# PF3D7_0724200, Type 2A phosphatase-associated protein 42, putative in Plasmodium falciparum

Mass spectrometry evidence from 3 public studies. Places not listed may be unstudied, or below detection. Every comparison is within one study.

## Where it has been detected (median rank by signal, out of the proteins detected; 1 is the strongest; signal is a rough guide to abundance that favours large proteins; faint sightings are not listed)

  cultured cells	#1800 of 3800 (2 studies)
  asexual blood stage (Plasmodium falciparum with Homo sapiens)	#3200 of 5900 (1 study)

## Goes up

  rapamycin-induced RBX1 knockout vs DMSO, harvested at 44 h — asexual blood-stage Plasmodium falciparum 3D7 RBX1-HA DiCre parasites — 2.1x (n=5)